**Aquaporin (A0A1L2JKI3), Oryza sativa**

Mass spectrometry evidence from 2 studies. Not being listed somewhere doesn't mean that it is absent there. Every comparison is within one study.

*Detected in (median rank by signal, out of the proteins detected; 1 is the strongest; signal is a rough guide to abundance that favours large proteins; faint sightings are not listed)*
- leaf — rank 6000 of 10000 (1 study)

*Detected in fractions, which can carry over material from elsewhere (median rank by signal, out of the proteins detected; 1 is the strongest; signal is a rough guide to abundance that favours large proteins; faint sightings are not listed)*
- etiolated seedling, plasma membrane — rank 6 of 1500 (1 study)
- leaf sheath, plasma membrane — rank 51 of 1900 (1 study)